## TG 62:1

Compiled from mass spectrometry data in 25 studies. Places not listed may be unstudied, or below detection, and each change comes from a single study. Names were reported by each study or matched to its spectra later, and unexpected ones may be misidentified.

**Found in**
• blood plasma (Homo sapiens); 5 studies
• blood serum (Homo sapiens); 4 studies
• sciatic nerve (Mus musculus); 2 studies
• blood plasma (Rattus norvegicus); 2 studies
• eggs (Aedes albopictus); 1 study
• subcutaneous adipose tissue (Homo sapiens); 1 study
• skeletal muscle (Homo sapiens); 1 study
• K562 cells (Homo sapiens); 1 study
• 22Rv1 cells (Homo sapiens); 1 study
• HCT116 cells (Homo sapiens); 1 study
• HEK293T cells (Homo sapiens); 1 study
• Hep3B cells (Homo sapiens); 1 study
• liver (Mus musculus); 1 study
• dorsal root ganglion (Mus musculus); 1 study
• blood plasma (Mus musculus); 1 study
• kidney (Mus musculus); 1 study
• lung airways (Mus musculus); 1 study
• heart (Mus musculus); 1 study
• MC38 tumor (Mus musculus); 1 study
• visceral adipose tissue (Mus musculus); 1 study

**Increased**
• after meal vs before meal, control low-fat diet [blood plasma of rats fed a low-fat control diet]: 2.4x (n=10)
• after meal vs before meal, high-fat diet [blood plasma of rats fed a high-fat diet]: 1.7x (n=10)
• outer layer of 3D spheroid vs 2D monolayer [human HCT 116 colon carcinoma cells]: 4.9x (n=4)